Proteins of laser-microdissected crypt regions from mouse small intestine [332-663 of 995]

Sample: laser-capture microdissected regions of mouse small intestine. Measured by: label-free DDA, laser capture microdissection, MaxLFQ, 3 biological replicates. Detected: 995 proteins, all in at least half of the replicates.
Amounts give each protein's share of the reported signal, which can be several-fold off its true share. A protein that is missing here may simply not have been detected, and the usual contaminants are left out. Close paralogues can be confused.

- Fkbp11 – Peptidyl-prolyl cis-trans isomerase FKBP11; 0.048%
- Rab5c – Ras-related protein Rab-5C; 0.048%
- Itga6 – Integrin alpha-6; 0.048%
- Flnc – Filamin-C; 0.048%
- Slc3a2 – Amino acid transporter heavy chain SLC3A2; 0.047%
- Rab10 – Ras-related protein Rab-10; 0.047%
- Snd1 – Staphylococcal nuclease domain-containing protein 1; 0.047%
- Lamb2 – Laminin subunit beta-2; 0.047%
- Sfxn1 – Sideroflexin-1; 0.047%
- Slc25a3 – Solute carrier family 25 member 3; 0.046%
- Lmnb2 – Lamin-B2; 0.046%
- Soat1 – Sterol O-acyltransferase 1; 0.045%
- Eftud2 – 116 kDa U5 small nuclear ribonucleoprotein component; 0.045%
- Gmds – GDP-mannose 4,6 dehydratase; 0.045%
- Tpd52 – Tumor protein D52; 0.045%
- Atp5f1c – ATP synthase F(1) complex subunit gamma, mitochondrial; 0.044%
- Tkt – Transketolase; 0.044%
- Esyt1 – Extended synaptotagmin-1; 0.044%
- Jup – Junction plakoglobin; 0.044%
- Glg1 – Golgi apparatus protein 1; 0.044%
- Eif3c – Eukaryotic translation initiation factor 3 subunit C; 0.044%
- Tm9sf3 – Transmembrane 9 superfamily member 3; 0.044%
- Ncam1 – Neural cell adhesion molecule 1; 0.044%
- Mtch2 – Mitochondrial carrier homolog 2; 0.043%
- Mttp – Microsomal triglyceride transfer protein large subunit; 0.043%
- Tfrc – Transferrin receptor protein 1; 0.043%
- Akap12 – A-kinase anchor protein 12; 0.043%
- Hspa1b – Heat shock 70 kDa protein 1B; 0.043%
- Sfpq – Splicing factor, proline- and glutamine-rich; 0.043%
- Ppib – Peptidyl-prolyl cis-trans isomerase B; 0.043%
- Scamp1 – Secretory carrier-associated membrane protein 1; 0.043%
- Bpnt2 – Golgi-resident adenosine 3',5'-bisphosphate 3'-phosphatase; 0.043%
- Iqgap2 – Ras GTPase-activating-like protein IQGAP2; 0.042%
- Samhd1 – Deoxynucleoside triphosphate triphosphohydrolase SAMHD1; 0.042%
- Rab8a – Ras-related protein Rab-8A; 0.042%
- Tmed4 – Transmembrane emp24 domain-containing protein 4; 0.042%
- Mtdh – Protein LYRIC; 0.041%
- Ppp1r12a – Protein phosphatase 1 regulatory subunit 12A; 0.041%
- Dkc1 – H/ACA ribonucleoprotein complex subunit DKC1; 0.041%
- Vars1 – Valine--tRNA ligase; 0.041%
- Ndufb7 – NADH dehydrogenase [ubiquinone] 1 beta subcomplex subunit 7; 0.041%
- Tpr – Nucleoprotein TPR; 0.041%
- Smc1a – Structural maintenance of chromosomes protein 1A; 0.041%
- Preb – Guanine nucleotide-exchange factor SEC12; 0.04%
- Sacm1l – Phosphatidylinositol-3-phosphatase SAC1; 0.04%
- Cavin2 – Caveolae-associated protein 2; 0.04%
- Ldb3 – LIM domain-binding protein 3; 0.04%
- Nucb2 – Nucleobindin-2; 0.04%
- Fn1 – Fibronectin; 0.04%
- Myo1c – Unconventional myosin-Ic; 0.04%
- Snrpd1 – Small nuclear ribonucleoprotein Sm D1; 0.04%
- Cox5a – Cytochrome c oxidase subunit 5A, mitochondrial; 0.04%
- Slc25a10 – Mitochondrial dicarboxylate carrier; 0.039%
- Aifm1 – Apoptosis-inducing factor 1, mitochondrial; 0.039%
- Lamb1 – Laminin subunit beta-1; 0.039%
- Ndufb6 – NADH dehydrogenase [ubiquinone] 1 beta subcomplex subunit 6; 0.039%
- Txndc5 – Thioredoxin domain-containing protein 5; 0.039%
- Hsd17b11 – Estradiol 17-beta-dehydrogenase 11; 0.039%
- Vamp2 – Vesicle-associated membrane protein 2; 0.039%
- Dmd – Dystrophin; 0.039%
- Krt7 – Keratin, type II cytoskeletal 7; 0.039%
- Rras – Ras-related protein R-Ras; 0.038%
- Bdh1 – D-beta-hydroxybutyrate dehydrogenase, mitochondrial; 0.038%
- Dysf – Dysferlin; 0.038%
- Eef1g – Elongation factor 1-gamma; 0.038%
- Sf3b3 – Splicing factor 3B subunit 3; 0.038%
- Rtn4 – Reticulon-4; 0.038%
- Popdc2 – Popeye domain-containing protein 2; 0.038%
- Capza2 – F-actin-capping protein subunit alpha-2; 0.038%
- Nucb1 – Nucleobindin-1; 0.037%
- Tmem109 – Voltage-gated monoatomic cation channel TMEM109; 0.037%
- Rps14 – Small ribosomal subunit protein uS11; 0.037%
- Ckmt1 – Creatine kinase U-type, mitochondrial; 0.037%
- Ufl1 – E3 UFM1-protein ligase 1; 0.037%
- Uba1 – Ubiquitin-like modifier-activating enzyme 1; 0.037%
- Timm50 – Mitochondrial import inner membrane translocase subunit TIM50; 0.037%
- Plgrkt – Plasminogen receptor (KT); 0.037%
- Col12a1 – Collagen alpha-1(XII) chain; 0.037%
- Actn4 – Alpha-actinin-4; 0.037%
- Psmd11 – 26S proteasome non-ATPase regulatory subunit 11; 0.037%
- Rps12 – Small ribosomal subunit protein eS12; 0.037%
- Nop56 – Nucleolar protein 56; 0.036%
- Muc2 – Mucin-2; 0.036%
- Atp5mk – ATP synthase F(0) complex subunit k, mitochondrial; 0.036%
- Itpr3 – Inositol 1,4,5-trisphosphate-gated calcium channel ITPR3; 0.036%
- Spcs2 – Signal peptidase complex subunit 2; 0.036%
- Me2 – NAD-dependent malic enzyme, mitochondrial; 0.036%
- Caprin1 – Caprin-1; 0.036%
- Etfdh – Electron transfer flavoprotein-ubiquinone oxidoreductase, mitochondrial; 0.036%
- Smtn – Smoothelin; 0.036%
- Srsf1 – Serine/arginine-rich splicing factor 1; 0.036%
- Ddx5 – Probable ATP-dependent RNA helicase DDX5; 0.036%
- Cnnm4 – Metal transporter CNNM4; 0.036%
- Mybbp1a – Myb-binding protein 1A; 0.036%
- Cfl1 – Cofilin-1; 0.035%
- Atp1b3 – Sodium/potassium-transporting ATPase subunit beta-3; 0.035%
- Snrpb – Small nuclear ribonucleoprotein-associated protein B; 0.035%
- Hspd1 – 60 kDa heat shock protein, mitochondrial; 0.035%
- Rpl22 – Large ribosomal subunit protein eL22; 0.035%
- Numa1 – Nuclear mitotic apparatus protein 1; 0.035%
- Lbr – Delta(14)-sterol reductase LBR; 0.035%
- Gna13 – Guanine nucleotide-binding protein subunit alpha-13; 0.035%
- Calr – Calreticulin; 0.035%
- Pof1b – Protein POF1B; 0.034%
- Psmc6 – 26S proteasome regulatory subunit 10B; 0.034%
- Itgb4 – Integrin beta-4; 0.034%
- Gnai3 – Guanine nucleotide-binding protein G(i) subunit alpha-3; 0.034%
- Top2b – DNA topoisomerase 2-beta; 0.034%
- Dhrs7b – Dehydrogenase/reductase SDR family member 7B; 0.034%
- Anxa13 – Annexin A13; 0.034%
- Tomm6 – Mitochondrial import receptor subunit TOM6 homolog; 0.034%
- Psmc5 – 26S proteasome regulatory subunit 8; 0.033%
- Hnrnpul2 – Heterogeneous nuclear ribonucleoprotein U-like protein 2; 0.033%
- Eef1d – Elongation factor 1-delta; 0.033%
- Golga2 – Golgin subfamily A member 2; 0.033%
- Erp44 – Endoplasmic reticulum resident protein 44; 0.033%
- Ppia – Peptidyl-prolyl cis-trans isomerase A; 0.033%
- Rpl5 – Large ribosomal subunit protein uL18; 0.033%
- Anxa6 – Annexin A6; 0.033%
- Tufm – Elongation factor Tu, mitochondrial; 0.033%
- Iars1 – Isoleucine--tRNA ligase, cytoplasmic; 0.033%
- Rps2 – Small ribosomal subunit protein uS5; 0.033%
- Anxa2 – Annexin A2; 0.033%
- Esyt2 – Extended synaptotagmin-2; 0.032%
- Fam3c – Protein FAM3C; 0.032%
- Bcap31 – B-cell receptor-associated protein 31; 0.032%
- Prpf8 – Pre-mRNA-processing-splicing factor 8; 0.032%
- C1qbp – Complement component 1 Q subcomponent-binding protein, mitochondrial; 0.032%
- Surf4 – Surfeit locus protein 4; 0.032%
- B4galt1 – Beta-1,4-galactosyltransferase 1; 0.032%
- Psmc3 – 26S proteasome regulatory subunit 6A; 0.032%
- Emilin1 – EMILIN-1; 0.032%
- Prdx3 – Thioredoxin-dependent peroxide reductase, mitochondrial; 0.032%
- Ctnnd1 – Catenin delta-1; 0.032%
- Ppp2r1a – Serine/threonine-protein phosphatase 2A 65 kDa regulatory subunit A alpha isoform; 0.032%
- Psma1 – Proteasome subunit alpha type-1; 0.032%
- Lclat1 – Lysocardiolipin acyltransferase 1; 0.032%
- Lamp1 – Lysosome-associated membrane glycoprotein 1; 0.032%
- Rab6a – Ras-related protein Rab-6A; 0.032%
- Skp1 – S-phase kinase-associated protein 1; 0.032%
- Ywhae – 14-3-3 protein epsilon; 0.031%
- Arl1 – ADP-ribosylation factor-like protein 1; 0.031%
- Anxa5 – Annexin A5; 0.031%
- Hba – Hemoglobin subunit alpha; 0.031%
- Sec63 – Translocation protein SEC63 homolog; 0.031%
- Fxr1 – RNA-binding protein FXR1; 0.031%
- Apoa1 – Apolipoprotein A-I; 0.031%
- Eif3l – Eukaryotic translation initiation factor 3 subunit L; 0.031%
- Ganab – Neutral alpha-glucosidase AB; 0.031%
- Hmcn2 – Hemicentin-2; 0.031%
- Ckap4 – Cytoskeleton-associated protein 4; 0.03%
- Lama5 – Laminin subunit alpha-5; 0.03%
- Vil1 – Villin-1; 0.03%
- H3-5 – Histone H3.3C; 0.03%
- Rpl30 – Large ribosomal subunit protein eL30; 0.03%
- Copg1 – Coatomer subunit gamma-1; 0.03%
- Rpl38 – Large ribosomal subunit protein eL38; 0.03%
- Ssrp1 – FACT complex subunit SSRP1; 0.03%
- Ndufs3 – NADH dehydrogenase [ubiquinone] iron-sulfur protein 3, mitochondrial; 0.029%
- Ipo5 – Importin-5; 0.029%
- Hpca – Neuron-specific calcium-binding protein hippocalcin; 0.029%
- Ddx39a – ATP-dependent RNA helicase DDX39A; 0.029%
- Tmem214 – Transmembrane protein 214; 0.029%
- Tpm3 – Tropomyosin alpha-3 chain; 0.029%
- Nsdhl – Sterol-4-alpha-carboxylate 3-dehydrogenase, decarboxylating; 0.029%
- Ubtf – Nucleolar transcription factor 1; 0.029%
- Os9 – Protein OS-9; 0.029%
- Ehd2 – EH domain-containing protein 2; 0.029%
- Ptgfrn – Prostaglandin F2 receptor negative regulator; 0.029%
- Por – NADPH--cytochrome P450 reductase; 0.029%
- Copb2 – Coatomer subunit beta'; 0.028%
- Faf2 – FAS-associated factor 2; 0.028%
- Kdelr1 – ER lumen protein-retaining receptor 1; 0.028%
- Snrpa1 – U2 small nuclear ribonucleoprotein A'; 0.028%
- Srsf3 – Serine/arginine-rich splicing factor 3; 0.028%
- Armc10 – Armadillo repeat-containing protein 10; 0.028%
- P06344 – H-2 class II histocompatibility antigen, A-U beta chain; 0.028%
- Tmod1 – Tropomodulin-1; 0.028%
- Ufsp2 – Ufm1-specific protease 2; 0.028%
- Sel1l – Protein sel-1 homolog 1; 0.027%
- H1-3 – Histone H1.3; 0.027%
- Copa – Coatomer subunit alpha; 0.027%
- Uggt1 – UDP-glucose:glycoprotein glucosyltransferase 1; 0.027%
- Rps15a – Small ribosomal subunit protein uS8; 0.027%
- Camk2d – Calcium/calmodulin-dependent protein kinase type II subunit delta; 0.027%
- Myo1b – Unconventional myosin-Ib; 0.027%
- Tcp1 – T-complex protein 1 subunit alpha; 0.027%
- Ddx21 – Nucleolar RNA helicase 2; 0.027%
- Chdh – Choline dehydrogenase, mitochondrial; 0.027%
- Slc5a1 – Sodium/glucose cotransporter 1; 0.027%
- Arfip1 – Arfaptin-1; 0.027%
- H2-K1 – H-2 class I histocompatibility antigen, K-B alpha chain; 0.027%
- Ncstn – Nicastrin; 0.027%
- Erbin – Erbin; 0.027%
- Slc44a1 – Choline transporter-like protein 1; 0.027%
- Mgst3 – Glutathione S-transferase 3, mitochondrial; 0.026%
- Nop58 – Nucleolar protein 58; 0.026%
- Psmc4 – 26S proteasome regulatory subunit 6B; 0.026%
- Rab18 – Ras-related protein Rab-18; 0.026%
- Ncln – BOS complex subunit NCLN; 0.026%
- Psmb10 – Proteasome subunit beta type-10; 0.026%
- Fasn – Fatty acid synthase; 0.026%
- Gpa33 – Cell surface A33 antigen; 0.026%
- Cct4 – T-complex protein 1 subunit delta; 0.026%
- Sf3b1 – Splicing factor 3B subunit 1; 0.026%
- Prkar1a – cAMP-dependent protein kinase type I-alpha regulatory subunit; 0.026%
- Tmem43 – Transmembrane protein 43; 0.026%
- Tmem30b – Cell cycle control protein 50B; 0.026%
- Dpt – Dermatopontin; 0.026%
- Tecr – Very-long-chain enoyl-CoA reductase; 0.026%
- Pigk – GPI-anchor transamidase; 0.025%
- Gapdh – Glyceraldehyde-3-phosphate dehydrogenase; 0.025%
- Cept1 – Choline/ethanolaminephosphotransferase 1; 0.025%
- Sptlc2 – Serine palmitoyltransferase 2; 0.025%
- Cox7a2 – Cytochrome c oxidase subunit 7A2, mitochondrial; 0.025%
- Sec31a – Protein transport protein Sec31A; 0.025%
- Ckb – Creatine kinase B-type; 0.025%
- Lrpprc – Leucine-rich PPR motif-containing protein, mitochondrial; 0.025%
- Wdr1 – WD repeat-containing protein 1; 0.025%
- Gsdma – Gasdermin-A; 0.025%
- Cenpv – Centromere protein V; 0.024%
- Irag1 – Inositol 1,4,5-triphosphate receptor associated 1; 0.024%
- Tnc – Tenascin; 0.024%
- Ptprc – Receptor-type tyrosine-protein phosphatase C; 0.024%
- Bag6 – Large proline-rich protein BAG6; 0.024%
- Uqcrh – Cytochrome b-c1 complex subunit 6, mitochondrial; 0.024%
- Afg3l2 – Mitochondrial inner membrane m-AAA protease component AFG3L2; 0.024%
- Slc25a24 – Mitochondrial adenyl nucleotide antiporter SLC25A24; 0.024%
- Psma5 – Proteasome subunit alpha type-5; 0.024%
- Pgrmc1 – Membrane-associated progesterone receptor component 1; 0.024%
- Slc25a1 – Tricarboxylate transport protein, mitochondrial; 0.024%
- Tomm70 – Mitochondrial import receptor subunit TOM70; 0.024%
- Rpl26 – Large ribosomal subunit protein uL24; 0.024%
- Pgrmc2 – Membrane-associated progesterone receptor component 2; 0.024%
- Prkcsh – Glucosidase 2 subunit beta; 0.024%
- Col14a1 – Collagen alpha-1(XIV) chain; 0.024%
- Pdhb – Pyruvate dehydrogenase E1 component subunit beta, mitochondrial; 0.024%
- Ndufs1 – NADH-ubiquinone oxidoreductase 75 kDa subunit, mitochondrial; 0.024%
- Qars1 – Glutamine--tRNA ligase; 0.023%
- Myh10 – Myosin-10; 0.023%
- Jchain – Immunoglobulin J chain; 0.023%
- H3c2 – Histone H3.2; 0.023%, seen in 2 of 3
- Bsg – Basigin; 0.023%
- Nomo1 – BOS complex subunit NOMO1; 0.023%
- Dpm1 – Dolichol-phosphate mannosyltransferase subunit 1; 0.023%
- Myo5b – Unconventional myosin-Vb; 0.023%
- Mep1b – Meprin A subunit beta; 0.023%
- Atp8b1 – Phospholipid-transporting ATPase IC; 0.023%
- Tmx2 – Thioredoxin-related transmembrane protein 2; 0.023%
- Raly – RNA-binding protein Raly; 0.023%
- Nup155 – Nuclear pore complex protein Nup155; 0.023%
- Tpm4 – Tropomyosin alpha-4 chain; 0.023%
- Chchd3 – MICOS complex subunit Mic19; 0.023%, seen in 2 of 3
- Syne1 – Nesprin-1; 0.023%
- Son – Protein SON; 0.023%
- Synpo2 – Synaptopodin-2; 0.023%
- Ezr – Ezrin; 0.022%
- Gdi2 – Rab GDP dissociation inhibitor beta; 0.022%
- Rps19 – Small ribosomal subunit protein eS19; 0.022%
- Col18a1 – Collagen alpha-1(XVIII) chain; 0.022%
- Eno1 – Alpha-enolase; 0.022%
- H1-4 – Histone H1.4; 0.022%
- Pdcd11 – Protein RRP5 homolog; 0.022%
- Stx5 – Syntaxin-5; 0.022%
- Cct5 – T-complex protein 1 subunit epsilon; 0.022%
- Sdhb – Succinate dehydrogenase [ubiquinone] iron-sulfur subunit, mitochondrial; 0.022%
- Acsl5 – Long-chain-fatty-acid--CoA ligase 5; 0.022%
- Gnaq – Guanine nucleotide-binding protein G(q) subunit alpha; 0.022%
- Mdh1 – Malate dehydrogenase, cytoplasmic; 0.022%
- Lars1 – Leucine--tRNA ligase, cytoplasmic; 0.022%
- Fgb – Fibrinogen beta chain; 0.022%
- Cspg4 – Chondroitin sulfate proteoglycan 4; 0.022%
- Stx12 – Syntaxin-12; 0.022%
- Nid2 – Nidogen-2; 0.022%
- Dsg2 – Desmoglein-2; 0.022%
- Ap1m2 – AP-1 complex subunit mu-2; 0.022%
- Abcd3 – ATP-binding cassette sub-family D member 3; 0.021%
- Pdxdc1 – Pyridoxal-dependent decarboxylase domain-containing protein 1; 0.021%
- Nptn – Neuroplastin; 0.021%
- Lama4 – Laminin subunit alpha-4; 0.021%
- Mtatp8 – ATP synthase F(0) complex subunit 8; 0.021%
- Myadm – Myeloid-associated differentiation marker; 0.021%
- Rab5a – Ras-related protein Rab-5A; 0.021%
- Hspa13 – Heat shock 70 kDa protein 13; 0.021%
- Eif4g1 – Eukaryotic translation initiation factor 4 gamma 1; 0.021%
- Enpep – Glutamyl aminopeptidase; 0.021%
- Gna11 – Guanine nucleotide-binding protein subunit alpha-11; 0.021%
- Ilk – Scaffold protein ILK; 0.021%
- Pkm – Pyruvate kinase PKM; 0.021%
- Mpp1 – 55 kDa erythrocyte membrane protein; 0.021%
- Atl2 – Atlastin-2; 0.021%
- Prelp – Prolargin; 0.021%
- Uqcrc1 – Cytochrome b-c1 complex subunit 1, mitochondrial; 0.021%
- Synm – Synemin; 0.021%
- Dlat – Dihydrolipoyllysine-residue acetyltransferase component of pyruvate dehydrogenase complex, mitochondrial; 0.021%
- Cant1 – Soluble calcium-activated nucleotidase 1; 0.021%
- Lrba – Lipopolysaccharide-responsive and beige-like anchor protein; 0.02%
- Got2 – Aspartate aminotransferase, mitochondrial; 0.02%
- Ldha – L-lactate dehydrogenase A chain; 0.02%
- Dync1i2 – Cytoplasmic dynein 1 intermediate chain 2; 0.02%
- Mme – Neprilysin; 0.02%
- Smarca5 – SWI/SNF-related matrix-associated actin-dependent regulator of chromatin subfamily A member 5; 0.02%
- Fbn1 – Fibrillin-1; 0.02%
- Mdh2 – Malate dehydrogenase, mitochondrial; 0.02%
- Mylk – Myosin light chain kinase, smooth muscle; 0.02%
- Slc25a13 – Electrogenic aspartate/glutamate antiporter SLC25A13, mitochondrial; 0.02%
- Psmc2 – 26S proteasome regulatory subunit 7; 0.02%
- Tubb3 – Tubulin beta-3 chain; 0.02%
- Aldh2 – Aldehyde dehydrogenase, mitochondrial; 0.02%
- Txnrd1 – Thioredoxin reductase 1, cytoplasmic; 0.02%
- Idh3a – Isocitrate dehydrogenase [NAD] subunit alpha, mitochondrial; 0.02%
- Atp5me – ATP synthase F(0) complex subunit e, mitochondrial; 0.02%, seen in 2 of 3
- Cct2 – T-complex protein 1 subunit beta; 0.02%
- Nme2 – Nucleoside diphosphate kinase B; 0.02%
- Cda – Cytidine deaminase; 0.02%, seen in 2 of 3
- Fam3d – Protein FAM3D; 0.02%
- Eif3f – Eukaryotic translation initiation factor 3 subunit F; 0.02%
- Plcb3 – 1-phosphatidylinositol 4,5-bisphosphate phosphodiesterase beta-3; 0.019%
- Ehhadh – Peroxisomal bifunctional enzyme; 0.019%
- Ces2e – Pyrethroid hydrolase Ces2e; 0.019%
- Psmc1 – 26S proteasome regulatory subunit 4; 0.019%
- Col15a1 – Collagen alpha-1(XV) chain; 0.019%
- Myo1a – Unconventional myosin-Ia; 0.019%
- Ccdc47 – PAT complex subunit CCDC47; 0.019%
- Col4a2 – Collagen alpha-2(IV) chain; 0.019%
- Cyb5a – Cytochrome b5; 0.019%
- Hspa2 – Heat shock-related 70 kDa protein 2; 0.019%
- Cnot1 – CCR4-NOT transcription complex subunit 1; 0.019%
- Serpinh1 – Serpin H1; 0.019%
- Nme1 – Nucleoside diphosphate kinase A; 0.019%
- Uqcrq – Cytochrome b-c1 complex subunit 8; 0.019%
- Aldob – Fructose-bisphosphate aldolase B; 0.019%